**HIST1H1T (Histone cluster 1, H1t) in Homo sapiens**

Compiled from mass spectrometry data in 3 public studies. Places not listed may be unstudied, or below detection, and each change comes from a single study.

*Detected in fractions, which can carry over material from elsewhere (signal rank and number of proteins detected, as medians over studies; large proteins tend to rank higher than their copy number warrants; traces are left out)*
UL3 cells, acid-soluble proteins — #88 of 340 (1 study)

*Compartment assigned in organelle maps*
nucleus — NCI-H1568 cells

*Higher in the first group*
DNMT3L knockout vs wild type [chromatin-enriched fraction of human H9 naive pluripotent stem cells]: 3.2× (n=3)